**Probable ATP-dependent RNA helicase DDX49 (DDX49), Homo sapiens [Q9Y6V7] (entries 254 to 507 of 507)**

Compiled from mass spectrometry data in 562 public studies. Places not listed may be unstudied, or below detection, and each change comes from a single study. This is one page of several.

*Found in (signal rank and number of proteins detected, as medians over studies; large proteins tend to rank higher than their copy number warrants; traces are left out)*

SET-2 cells [no. 3500 of 5900 (1 study)]
cultured breast cell line [no. 3800 of 6900 (1 study)]
DU145 cells [no. 3600 of 6200 (2 studies, 2700 to 4400)]
Ishikawa cells [no. 3700 of 6800 (1 study)]
MCF7 and T47D cells [no. 3900 of 7400 (1 study)]
RS4;11 cells [no. 3500 of 5800 (1 study)]
fibroblasts (Homo sapiens with Murine respirovirus) [no. 3900 of 7300 (1 study)]
gastric cancer cell lines [no. 4000 of 7500 (1 study)]
COR-L24 cells [no. 4200 of 8500 (1 study)]
colon organoids [no. 4000 of 7500 (1 study)]
HUVEC-CS cells [no. 3500 of 5900 (1 study)]
stem cell-derived cerebral organoids [no. 3400 of 5600 (1 study)]
OCI-AML5 cells [no. 3500 of 5900 (1 study)]
PL-21 cells [no. 3500 of 5700 (1 study)]
UT-7 cells [no. 3500 of 5900 (1 study)]
U1 cells (Homo sapiens with Human immunodeficiency virus 1) [no. 3800 of 6400 (1 study)]
AMO-1 cells [no. 3400 of 5300 (1 study)]
SD-1 cells [no. 3500 of 5700 (1 study)]
peripheral blood AML blasts [no. 3500 of 5500 (1 study)]
MOLT-4 cells [no. 3500 of 5600 (2 studies, 3200 to 3800)]
Flp-In 293 cells [no. 4100 of 7700 (1 study)]
AsPC-1 cells [no. 3900 of 6700 (1 study)]
VCaP cells [no. 3700 of 6300 (2 studies, 3200 to 4300)]
Calu-3 cells [no. 4100 of 7400 (2 studies, 3800 to 4300)]
MDA-MB-231 cells [no. 3700 of 6200 (14 studies, middle half 3000 to 3800)]
EBC-1 cells [no. 4000 of 7100 (1 study)]
bone marrow mesenchymal stem cells [no. 4000 of 7100 (1 study)]
PNT1A cells [no. 3500 of 5300 (1 study)]
EGI-1 cells [no. 3600 of 5800 (1 study)]
peripheral blood leukemia cells [no. 3600 of 5600 (2 studies, 3400 to 3700)]
Caco-2 cells (Homo sapiens with Severe acute respiratory syndrome coronavirus 2) [no. 4100 of 7400 (1 study)]
NB4 cells [no. 3700 of 6000 (1 study)]
OCI-AML3 cells [no. 3500 of 5200 (2 studies, 2800 to 4100)]
Hs 578T cells [no. 3700 of 5800 (1 study)]
HFFF-TERT fibroblasts (Homo sapiens with Human betaherpesvirus 5) [no. 4100 of 7000 (2 studies, 3200 to 4900)]
cancer-associated fibroblasts [no. 4000 of 6700 (2 studies, 3600 to 4300)]
leukemic stem/progenitor cells [no. 4300 of 7800 (1 study)]
ME-1 cells [no. 3700 of 5800 (1 study)]
KBM-7 cells [no. 4300 of 7500 (1 study)]
GAMG cells [no. 4200 of 7400 (1 study)]
neurons [no. 3700 of 5800 (1 study)]
BT-20 cells [no. 4500 of 8100 (1 study)]
AML cells [no. 3900 of 6200 (2 studies, 3300 to 4500)]
induced neurons [no. 4600 of 8700 (2 studies, 3200 to 6100)]
THP-1 macrophages (Homo sapiens with Vaccinia virus) [no. 4200 of 7200 (1 study)]
OE33 cells [no. 3700 of 5500 (1 study)]
luminal progenitor cells [no. 3800 of 5800 (1 study)]
double-positive cells [no. 3800 of 5800 (1 study)]
Ewing sarcoma cells [no. 4300 of 7300 (1 study)]
NCI-H292 cells [no. 3900 of 6000 (1 study)]
ARPE-19 cells [no. 4600 of 8300 (1 study)]
LGG275 astrocytoma cells [no. 3700 of 5300 (1 study)]
MRC-5 cells [no. 3900 of 5900 (1 study)]
MRC-5 cells (Homo sapiens with Simian adenovirus Y25 with Severe acute respiratory syndrome coronavirus 2) [no. 3900 of 5900 (1 study)]
Calu-3 cells (Homo sapiens with Severe acute respiratory syndrome coronavirus 2) [no. 4400 of 7400 (3 studies, 4100 to 4500)]
brain endothelial cells [no. 4700 of 8500 (1 study)]
GSC456 glioblastoma stem cells [no. 4300 of 7000 (1 study)]
aortic endothelial cells [no. 4800 of 8600 (1 study)]
OCI-Ly1 cells [no. 4700 of 7900 (1 study)]
ML-2 cells [no. 4000 of 5800 (1 study)]
A549-hACE2 cells (Homo sapiens with Severe acute respiratory syndrome coronavirus 2) [no. 4400 of 6700 (1 study)]
iPSC-derived neuronal cells [no. 4700 of 7600 (1 study)]
LNCaP AI cells [no. 4400 of 6700 (1 study)]
lung endothelial cells [no. 5000 of 8500 (1 study)]
iPSC-derived dopaminergic neurons [no. 5100 of 8800 (1 study)]
A-498 cells [no. 4700 of 7400 (1 study)]
BT-549 cells [no. 4600 of 7200 (2 studies, 4200 to 5100)]
lung adenocarcinoma cells [no. 4600 of 7100 (2 studies, 3600 to 5600)]
A549-hACE2 cells [no. 4500 of 6700 (1 study)]
mobilized peripheral blood CD34+ cells [no. 5000 of 8300 (1 study)]
pancreas [no. 4300 of 6200 (1 study)]
hTERT RPE-1 cells [no. 4900 of 7800 (2 studies, 4300 to 5400)]
exocrine pancreas [no. 4600 of 6700 (1 study)]
osteoblasts [no. 4700 of 7100 (1 study)]
iPSC-derived neural cells [no. 5100 of 8300 (1 study)]
colorectal tumor [no. 5600 of 10000 (1 study)]
kidney endothelial cells [no. 5200 of 8500 (1 study)]
embryoid bodies [no. 4800 of 7200 (1 study)]
iPSC-derived endothelial cells [no. 4700 of 6700 (1 study)]
kidney tubular epithelial cells [no. 5500 of 9200 (1 study)]
liver sinusoidal endothelial cells [no. 4700 of 6800 (1 study)]
mammary xenograft tumor (Homo sapiens with Mus musculus) [no. 5200 of 8300 (1 study)]
iPSC-derived cardiac cells [no. 4800 of 6800 (1 study)]
liver endothelial cells [no. 5300 of 8400 (1 study)]
cardiac endothelial cells [no. 5400 of 8400 (1 study)]
blood outgrowth endothelial cells [no. 5400 of 8300 (1 study)]
hESC-derived organoids [no. 5000 of 7200 (1 study)]
lung [no. 6300 of 9800 (2 studies, 5400 to 7200)]

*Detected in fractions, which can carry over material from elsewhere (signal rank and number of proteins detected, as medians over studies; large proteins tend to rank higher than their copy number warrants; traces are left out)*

HCT116 cells, nucleoli [no. 160 of 970 (1 study)]
U2OS cells, chromatin [no. 540 of 3600 (2 studies, 420 to 670)]
HEK293 cells, chromatin [no. 630 of 4500 (1 study)]
HAP1 cells, nucleus [no. 530 of 2400 (1 study)]
HEK293 cells, Sarkosyl-soluble fraction [no. 670 of 3300 (1 study)]
HCT116 cells, nucleus [no. 680 of 2300 (1 study)]
RPE1 cells, chromatin [no. 1100 of 4600 (1 study)]
HEK293F cells, nucleus [no. 1300 of 5100 (1 study)]
Huh7 cells, nucleus [no. 1300 of 4200 (1 study)]
fibroblasts, nucleus (Homo sapiens with Murine respirovirus) [no. 1600 of 6600 (1 study)]
naive pluripotent stem cells, chromatin [no. 1500 of 5600 (1 study)]
fibroblasts, nucleus [no. 1600 of 6600 (1 study)]
IMR-90 cells, insoluble fraction [no. 1900 of 7300 (1 study)]

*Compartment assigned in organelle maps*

nucleus [U2OS cells, NCI-H1568 cells, NCI-H1975 cells, NCI-H2009 cells, NCI-H727 cells, Flp-In 293 cells, iNeurons, CFBE41o- cells]
nucleus, including speckles [HCC827 cells, NCI-H322 cells, U251 cells]

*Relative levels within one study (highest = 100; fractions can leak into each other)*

HCC2157 cells 100, HCC1599 cells 95, MDA-MB-468 cells 86, MDA-MB-231 cells 72, down to HCC1937 cells 54
RKO cells 100, induced pluripotent stem cells 62, HT-29 cells 40
PLB-985 cells 100, HL-60 cells 78, SKM-1 cells 77, MV4-11 cells 73, down to OCI-AML3 cells 40
KYSE-270 cells 100, SU.86.86 cells 73, TT cells 60, COR-L24 cells 42
induced pluripotent stem cells 100, iPSC-derived endothelial cells 19, HUVEC 18
HCT116 cells 100, HEK293T cells 81, U2OS cells 60, RPE1 cells 32
PLC/PRF/5 cells 100, HepG2 cells 85, HuH-1 cells 76, HuH-6 cells 52, down to SNU-387 cells 27
Jurkat cells 100, SK-MEL-147 cells 84, NCI-H2030 cells 75, BLM cells 75, down to MCF7 cells 48
MIA PaCa-2 cells 100, Panc 10.05 cells 57, SW1990 cells 41, AsPC-1 cells 41, down to HPAC cells 4
PLC/PRF/5 cells 100, HepG2 cells 85, HuH-1 cells 76, Huh-6 cells 53, down to SNU-387 cells 27
GIN28 cells 100, GIN8 cells 86, astrocytes 68, GIN31 cells 9

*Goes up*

ITM2B knockdown vs control, in migrasomes purified from human 786-O renal carcinoma cells: 1.6x (n=3)
EBV infection (2 days) vs uninfected, in primary B cells isolated from human peripheral blood and cultured: 2.1x (n=3)
triple-negative breast tumor vs matched adjacent non-tumor tissue, in surgically resected breast tissue from patients with triple-negative breast cancer: 1.8x (n=9)
96 h after BCR stimulation vs before stimulation, in primary chronic lymphocytic leukemia B cells from peripheral blood of patients, cultured ex vivo: quantified only in 96 h (n=6)
colorectal cancer tumor vs adjacent normal tissue, in colon tissue from colorectal cancer patients: 3x (n=45)
invasive carcinoma vs FOXJ1-negative epithelium, in laser-microdissected epithelial cells from human fallopian tube lesions and high-grade serous carcinoma: 3.2x (n=6)
heat shock vs control, in crude chromatin fraction of human HEK293 cells: 1.9x (n=3)
chronic heat stress 39 °C for 1 day vs 37 °C, wild type, in human HEK293T cells: 1.6x (n=3)
MG132 (from 2 h after infection) vs no MG132, in vaccinia virus infection at 12 h, in human HFFF-TERT fibroblasts: 1.4x (n=3)
induced hepatocytes vs iPSCs, both control, in induced hepatocytes differentiated from human iPSCs in culture vs human induced pluripotent stem cells: 4.7x (n=5)
iPSC 201B7 vs parental dermal fibroblasts, in human induced pluripotent stem cells 201B7 vs human dermal fibroblasts HDF1388 in culture: 2.4x (n=3)
passage 0 vs day 17 of differentiation, in human induced pluripotent stem cells differentiated into keratinocytes in culture: 1.5x (n=5)
day 7 of differentiation vs day 0 iPSCs, in human Ff-I01 iPSCs differentiated into hepatocyte-like cells in 2D culture: 2.1x (n=3)
day 9 of differentiation vs day 0 iPSCs, in human Ff-I01 iPSCs differentiated into hepatocyte-like cells in 2D culture: 3x (n=3)
day 11 of differentiation vs day 0 iPSCs, in human Ff-I01 iPSCs differentiated into hepatocyte-like cells in 2D culture: 3.7x (n=3)
day 13 of differentiation vs day 0 iPSCs, in human Ff-I01 iPSCs differentiated into hepatocyte-like cells in 2D culture: 2.9x (n=3); this study has 2 more such comparisons
chronic BRAF-inhibitor resistant vs parental, both DMSO-treated, in human K029A melanoma cells: 1.4x (n=3)
pitavastatin plus GGPP vs pitavastatin alone, in BRAF-inhibitor resistant cells, in human K029A melanoma cells: 1.3x (n=3)
hepatocellular carcinoma tumor vs adjacent non-tumor tissue, in liver tissue from patients with hepatocellular carcinoma: 1.6x (n=124)
MALAT1 knockdown vs negative control, in human LM3 hepatocellular carcinoma cells: 1.7x (n=3)
squamous cell carcinoma vs adenocarcinoma, in early-stage non-small cell lung cancer tumours: 1.3x (n=32)
Plasmax vs DMEM culture medium, in human MDA-MB-231BR breast cancer cells: quantified only in Plasmax (n=3)
ALKAL2 with lorlatinib vs ALKAL2 alone, 24 h, in human NB1 neuroblastoma cells: 1.5x (n=2)
day 59 duct-like organoids vs day 13 pancreatic progenitors, in pancreatic cells differentiated in vitro from human embryonic stem cell line HUES8: 1.7x (n=3)
signet ring carcinoma cells vs non-cancerous epithelial cells, in laser-microdissected cells from formalin-fixed prostate tissue of a patient with signet ring cell carcinoma: 1.9x (n=3)
12 h after enzymatic dissociation vs undissociated monolayer, in human induced pluripotent stem cell-derived retinal pigment epithelium monolayers: 1.4x (n=3)
H2O2 (60 min) vs untreated, in chromatin fraction of human U2OS cells: 2.5x (n=4)

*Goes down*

6 Gy irradiation (48 h) vs untreated, in PBRM1 knockout cells, in human 1BR3-hTERT immortalized fibroblasts: 1.3x (n=2)
vemurafenib (24 h) vs untreated, in human A375 melanoma cells: 1.9x (n=3)
PR8 wild-type influenza A virus infection vs mock, in human A549 cells: 2x (n=6)
PR8 virus with NS1 F103/M106 infection vs mock, in human A549 cells: 2.1x (n=6)
osteogenic induction for 14 days vs growth medium (day 0), mock control cells, in human ASC/TERT1 adipose-derived mesenchymal stem cells carrying an empty vector: 2.8x (n=3)
TWS119 (7 µmol/L) vs DMSO, in chronically stimulated human primary CD8+ T cells expanded in culture: 3.2x (n=3)
day 43 vs day 0 of differentiation, in human cerebral organoids derived from stem cells: 1.7x (n=4)
17-AAG vs DMSO, in CHIP knockout cells, in human cultured cell line: 2.4x (n=3)
FBL knockdown vs scrambled control, 96 h, in cultured human cells: 1.3x (n=3)
14 days of differentiation (PBS) vs undifferentiated, in human neural stem cells differentiated in culture for 14 days vs human neural stem cells in culture: 1.5x (n=3)
embryoid bodies vs iPSCs, in embryoid bodies differentiated from human hi12 iPSCs vs human hi12 induced pluripotent stem cells: 1.7x (n=3)
embryoid body differentiation vs undifferentiated stem cells, in embryoid bodies differentiated from human H9 embryonic stem cells vs human H9 embryonic stem cells: 1.3x (n=3)
embryoid body differentiation vs undifferentiated stem cells, in embryoid bodies differentiated from human HS980 embryonic stem cells vs human HS980 embryonic stem cells: 1.4x (n=3)
polychromatophilic stage vs late basophilic stage, in FACS-sorted erythroid cells from in vitro differentiation of human CD34+ hematopoietic stem and progenitor cells: 1.5x (n=4)
orthochromatic stage vs polychromatophilic stage, in FACS-sorted erythroid cells from in vitro differentiation of human CD34+ hematopoietic stem and progenitor cells: 2.4x (n=4)
doxycycline-induced EWSR1-FLI1 knockdown vs untreated, in human EW-7 Ewing sarcoma cells with doxycycline-inducible EWSR1-FLI1 shRNA: 1.6x (n=3)
5 µM FRB44 vs untreated, in patient-derived GNS166 glioma stem cells cultured as adherent neural stem cell cultures: 1.8x (n=4)
YRDC knockdown vs control knockdown, both in high threonine medium, in human GSC456 glioblastoma stem cells: 1.4x (n=4)
CSC-enriched spheroids in serum-free 3D culture vs adherent parental cells in serum-containing medium, in human HCT116 colorectal cancer cells: 4.1x (n=3)
MRPS27 knockout vs wild type, in human HEK293 cells: 2.5x (n=4)
doxycycline induction of GFP-TDP-43 wild type vs uninduced, in human HEK-293 cells with a doxycycline-inducible GFP-TDP-43 wild type transgene: 1.6x (n=4)
ATP5F1B knockout vs wild type, in human HEK293 cells: 1.5x (n=3)
chronic heat stress 39 °C for 4 days vs 37 °C, Hsp90β knockout, in human HEK293T cells: 1.7x (n=3)
MARCHF6 knockout vs non-targeting control, in human HEK293T cells: 1.4x (n=3)
miR-940 overexpression vs control pre-miR transfection, in human HT-1080 fibrosarcoma cells: 1.7x (n=4)
PSTK knockout vs wild type, in human HT-1080 cells: 1.5x (n=5)
Zika virus infection vs mock, in empty-vector control cells, in human Huh7.5 hepatoma cells transduced with lentivirus: 3.4x (n=4)
replicative senescent vs proliferative, in NP-40-soluble fraction of human IMR90 lung fibroblasts: 1.6x (n=4)
DMAG-17 (3 days) vs untreated, in proliferative early-passage human IMR90 lung fibroblasts: 1.7x (n=3)
serum starvation (0.01% FBS, 1 day) vs complete medium, in proliferative early-passage human IMR90 lung fibroblasts: 1.5x (n=3)
Ngn2-induced neurons (18 days) vs hiPSCs, in human hiPSC-derived Ngn2-induced neurons vs human hiPSCs: 3.8x (n=2)
day 1 vs day 0 of neuronal differentiation, in H9 human embryonic stem cells differentiating into induced neurons by NGN2 induction: 1.4x (n=2)
day 2 vs day 0 of neuronal differentiation, in H9 human embryonic stem cells differentiating into induced neurons by NGN2 induction: 2.1x (n=2)
day 4 vs day 0 of neuronal differentiation, in H9 human embryonic stem cells differentiating into induced neurons by NGN2 induction: 1.8x (n=2)
day 6 vs day 0 of neuronal differentiation, in H9 human embryonic stem cells differentiating into induced neurons by NGN2 induction: 2.1x (n=2); this study has 3 more such comparisons
day 7 of neuronal induction vs undifferentiated iPSCs, in human iPSC-derived cells carrying doxycycline-inducible NGN2, cultured feeder-free: 2.2x (n=3)
day 14 of neuronal induction vs undifferentiated iPSCs, in human iPSC-derived cells carrying doxycycline-inducible NGN2, cultured feeder-free: 2.2x (n=3)
iPSC-derived endothelial cells (day 21) vs undifferentiated iPSCs, in human iPSC-derived endothelial cells vs human induced pluripotent stem cells: 4.4x (n=3)
day 17 of differentiation vs day 0, in human induced pluripotent stem cells differentiated into keratinocytes in culture: 2.5x (n=5)
day 10 of neuronal differentiation vs undifferentiated iPSCs, in human KOLF2.1J iPSCs differentiated into neurons in culture: 1.9x (n=5)
day 14 of neuronal differentiation vs undifferentiated iPSCs, in human KOLF2.1J iPSCs differentiated into neurons in culture: 2.3x (n=5)
day 21 of neuronal differentiation vs undifferentiated iPSCs, in human KOLF2.1J iPSCs differentiated into neurons in culture: 2.4x (n=5)
day 28 of neuronal differentiation vs undifferentiated iPSCs, in human KOLF2.1J iPSCs differentiated into neurons in culture: 1.8x (n=5)
pitavastatin (24 h) vs DMSO, in LacZ-expressing cells, in chronically BRAF-inhibitor adapted human K029A melanoma cells: 1.3x (n=3)
PMA vs untreated, in SNORD91A-inactivated cells, in human K562 cells with SNORD91A gene inactivated: 1.6x (n=4)
ATP6V1E1 knockdown vs non-targeting control, in lysosomes isolated by Lyso-IP from human K562 CRISPRi cells (total lysosomal extract): 1.9x (n=3)
10 nM R1881 vs ethanol vehicle, in human LNCaP cells grown in charcoal-stripped serum medium: 2x (n=3)
compound T (48 h) vs DMSO, in human LNCaP cells: 1.9x (n=3)
day 15 of differentiation vs day 0, wild type, in human LUHMES cells differentiated towards neurons in culture: 3.9x (n=3)
long-term estrogen-deprived (LTED) vs parental, both serum-starved and unstimulated, in human MCF7 breast cancer cells: 2.1x (n=3)
tamoxifen-resistant (TAMR) vs parental, both serum-starved and unstimulated, in human MCF7 breast cancer cells: 1.9x (n=3)
long-term estrogen-deprived (LTED) cells in their own estrogen-free medium vs parental cells in normal medium, in human MCF7 breast cancer cells: 1.9x (n=3)
long-term estrogen deprivation vs parental regular medium, in human MCF7 breast cancer cells: 2.1x (n=3)
palbociclib (7 days) vs DMSO, in serum-containing medium, in human MDA-MB-231 breast cancer cells: 2.1x (n=2)
palbociclib (7 days) vs DMSO, serum-free medium for the last 24 h, in human MDA-MB-231 breast cancer cells: 1.8x (n=3)
radioresistant vs parental (radiosensitive), in human MDA-MB-231 triple-negative breast cancer cells: 2x (n=3)
doxycycline-induced EWSR1-FLI1 knockdown vs untreated, in human MHH-ES-1 Ewing sarcoma cells with doxycycline-inducible EWSR1-FLI1 shRNA: 1.5x (n=3)
day 10 vs day 1 of differentiation, with IGF1, in primary human myotubes differentiated in culture from skeletal muscle myoblasts in serum-free medium: 1.6x (n=4)
wheldone (1 µM, 24 h) vs DMSO, in human OV231 ovarian cancer cells: 1.6x (n=3)
wheldone (1 µM, 24 h) vs DMSO, in human OV81.2 ovarian cancer cells: 1.6x (n=3)
500 nM brequinar (24 h) vs DMSO, in human PaTu-8902 pancreatic cancer cells: 1.4x (n=3)
5 uM brequinar (24 h) vs DMSO, in human PaTu-8902 pancreatic cancer cells: 1.9x (n=3)
500 nM brequinar (7 days) vs DMSO, in human PaTu-8902 pancreatic cancer cells: 2.2x (n=3)
5 uM brequinar (7 days) vs DMSO, in human PaTu-8902 pancreatic cancer cells: 2.9x (n=3)
500 nM brequinar (24 h) vs DMSO, in human PaTu-8988T pancreatic cancer cells: 1.3x (n=3)
5 uM brequinar (24 h) vs DMSO, in human PaTu-8988T pancreatic cancer cells: 3.1x (n=3)
PC3 prostate cancer cells vs benign RWPE-1 cells, both in MEM, in human PC3 prostate cancer cells vs human RWPE-1 benign prostate epithelial cells: 1.5x (n=3)
doxycycline-induced EWSR1-FLI1 knockdown vs untreated, in human RD-ES Ewing sarcoma cells with doxycycline-inducible EWSR1-FLI1 shRNA: 1.6x (n=3)
day 3 vs day 0 of neuronal induction, 2D culture, in human ReNcell neural stem cells differentiated into neurons: 2.3x (n=2)
day 8 vs day 0 of neuronal induction, 2D culture, in human ReNcell neural stem cells differentiated into neurons: 2.3x (n=2)
day 18 vs day 0 of neuronal induction, 2D culture, in human ReNcell neural stem cells differentiated into neurons: 2.2x (n=2)
day 3 vs day 0 of neuronal induction, 3D culture, in human ReNcell neural stem cells differentiated into neurons: 1.8x (n=2)
day 8 vs day 0 of neuronal induction, 3D culture, in human ReNcell neural stem cells differentiated into neurons: 1.6x (n=2)
palbociclib 6 days vs 2 days, in human RPE1 cells arrested in G1 with palbociclib: 1.3x (n=3)
CTCF degradation by IAA (48 h) vs untreated, in human SEM B-cell acute lymphoblastic leukemia cells carrying an auxin-inducible degron on CTCF: 1.4x (n=3)
retinoic acid (7 days) vs vehicle, in human SH-SY5Y neuroblastoma cells: quantified only in vehicle 7 d (n=3)
differentiated vs undifferentiated, wild type, in human SH-SY5Y neuroblastoma cells: 1.9x (n=3)
FT671 vs DMSO, undifferentiated, in human SH-SY5Y neuroblastoma cells: 1.6x (n=3)
oxaliplatin vs untreated, both with OGT knockdown, in human SW620 colorectal cancer cells: quantified only in siOGT (n=3)
Semliki Forest virus infection vs mock, in human THP-1 cells: 1.8x (n=4)
MVA infection (4 h) vs mock-infected (4 h), in PMA-differentiated human THP-1 macrophages: 1.3x (n=2)
MVA infection (12 h) vs mock-infected (12 h), in PMA-differentiated human THP-1 macrophages: 1.9x (n=2)
MVA infection with cytosine arabinoside (12 h) vs mock-infected (12 h), in PMA-differentiated human THP-1 macrophages: 1.7x (n=2)
temozolomide for 6 days vs untreated, in human U251 glioblastoma cells under continuous temozolomide treatment: 1.5x (n=5)
prostratin vs untreated, in human U937 promonocytic cells: 1.3x (n=3)
DON vs untreated, in human U937 promonocytic cells: 1.5x (n=3)
DON plus prostratin vs untreated, in human U937 promonocytic cells: 1.6x (n=3)

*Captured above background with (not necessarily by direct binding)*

HA-SARS-CoV ORF9b pull-down vs control pull-down, in anti-HA pull-downs from human A549 cells expressing HA-tagged viral proteins: 3.2x (n=4)
LNA phosphorothioate SSO pull-down vs beads alone, in streptavidin bead pull-downs from lysates of differentiated human KM571 muscle cells: quantified only in LNA SSO (n=3)
PIH1D1 BioID vs EGFP BioID, with FBS, in streptavidin pull-downs of BioID-labelled proteins from human Flp-In T-REx 293 cells: quantified only in PIH1D1 FBS (n=3)
BirA-ADAR1 p110 vs BirA-GFP, both poly(I:C) treated, in BioID proximity-labeling pull-downs from human Flp-In T-REx 293 cells: quantified only in p110 poly(I:C) (n=3)
EHMT2-BirA*Flag pull-down vs BirA*Flag alone, in streptavidin pull-downs from human HEK293 cells: quantified only in EHMT2 BioID (n=3)
tLT330-BirA*Flag pull-down vs BirA*Flag alone, in streptavidin pull-downs from human HEK293 cells: 3.3x (n=3)
BmTyr with Cu labeling vs untransfected, in human HEK293T cells, nucleus proximity-labeling samples: quantified only in BmTyr Cu (n=3)
Af1521 beads vs empty beads, with wild-type PARP14 expressed, in Af1521 macrodomain pull-downs from human HEK293T cells expressing YFP-PARP14 vs empty control-bead pull-downs from human HEK293T cells expressing YFP-PARP14: 2.3x (n=5, technical repeats)
Af1521 beads vs empty beads, with macrodomain 1 mutant PARP14 expressed, in Af1521 macrodomain pull-downs from human HEK293T cells expressing YFP-PARP14 vs empty control-bead pull-downs from human HEK293T cells expressing YFP-PARP14: 2.7x (n=5, technical repeats)
EV RNA-tagged pull-down vs control, 3 h co-incubation, in RNA-binding protein pull-downs from human Jurkat T cells co-incubated with EVs from RBE cells: 3.4x (n=3)
CDK11 pull-down vs rabbit IgG, DMSO-treated cells, in pull-downs from nuclear and chromatin lysates of human THP-1 cells: quantified only in CDK11 DMSO (n=3)

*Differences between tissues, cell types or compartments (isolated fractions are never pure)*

cancer-associated fibroblasts vs cancer cell lines, in Homo sapiens: 2.5x lower (n=3)
nucleus vs cytosol, resting cells, in Homo sapiens CD4+ T cells: 4.4x higher (n=3)
nucleus vs cytoplasm in mock-infected cells, in Homo sapiens cultured cells: 29x higher (n=4)
foreskin fibroblasts vs H9 embryonic stem cells, in Homo sapiens: 1.5x lower (n=3)
foreskin fibroblasts vs HS980 embryonic stem cells, in Homo sapiens: 1.4x lower (n=3)
nuclear vs cytoplasmic fraction, mock-infected, in Homo sapiens foreskin fibroblasts: 5x higher (n=3)
nuclear fraction vs cytoplasmic fraction, in Homo sapiens HEK293F cells: 5.2x higher (n=4)
HepG2 cells vs PH5CH hepatocytes, in Homo sapiens: 1.7x higher (n=3)
HUVECs vs iPSCs, in Homo sapiens: 5.7x lower (n=3)
hiPS cells vs HEK293 cells, both carrying inducible KRAB-dCas9, in Homo sapiens: 2.7x lower (n=3)
KURAMOCHI vs OVSAHO cells, in Homo sapiens: 4.6x lower (n=6)
CD44-negative GLAST-negative oligodendrocyte-like cells vs CD44-positive GLAST-positive astrocyte-like cells, in sorted cells of the IDH1-mutant astrocytoma-derived line LGG275 after growth factor withdrawal: 1.6x higher (n=3)
MoVes vs small EVs, in extracellular vesicles from human MDA-MB-231 breast cancer cells: 1.6x lower (n=3)
RKO cells vs iPSCs, in Homo sapiens: 1.6x higher (n=3)

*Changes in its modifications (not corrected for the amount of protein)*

K293 acetylation (Q9Y6V7): HDAC3 knockout with catalytically inactive HDAC3 vs wild type, in human HAP1 cells: 1.4x higher (n=3)